Ovis aries JEQ12_018375, Heat shock-related 70 kDa protein 2

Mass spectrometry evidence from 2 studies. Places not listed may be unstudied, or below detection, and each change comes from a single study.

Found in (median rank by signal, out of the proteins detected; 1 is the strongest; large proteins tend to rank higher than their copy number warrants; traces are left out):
liver [#3200 of 4800 (1 study)]

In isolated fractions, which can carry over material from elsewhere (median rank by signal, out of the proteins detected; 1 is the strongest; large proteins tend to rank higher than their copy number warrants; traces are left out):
amniotic epithelial cells, culture medium [#170 of 2400 (1 study)]
amniotic epithelial cells, microvesicle-depleted culture medium [#230 of 2100 (1 study)]